Arabidopsis thaliana NDT2 – Nicotinamide adenine dinucleotide transporter 2, mitochondrial [Q8RWA5]

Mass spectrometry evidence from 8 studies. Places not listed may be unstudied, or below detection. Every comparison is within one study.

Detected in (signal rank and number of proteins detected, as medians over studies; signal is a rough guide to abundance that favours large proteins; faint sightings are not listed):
whole plant: rank 3200 of 10000 (1 study)
seedling: rank 2500 of 5100 (4 studies, 1400 to 2800)
root: rank 4400 of 7300 (2 studies, 4400 to 4500)
seed: rank 4700 of 7800 (1 study)

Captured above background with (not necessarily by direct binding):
MTF BirA mitochondrial pull-down vs wild-type control pull-down, in streptavidin pull-downs of mitochondria from Arabidopsis thaliana root cell cultures: 2× (n=3)
mRACE pull-down of MTF-labelled mitochondria vs wild-type negative control, root cultures, in mRACE affinity purifications from Arabidopsis thaliana root cultures: 2.4× (n=3)
mRACE pull-down of MTF-labelled mitochondria vs wild-type negative control, seedlings, in mRACE affinity purifications from seedlings of Arabidopsis thaliana: 2.7× (n=4)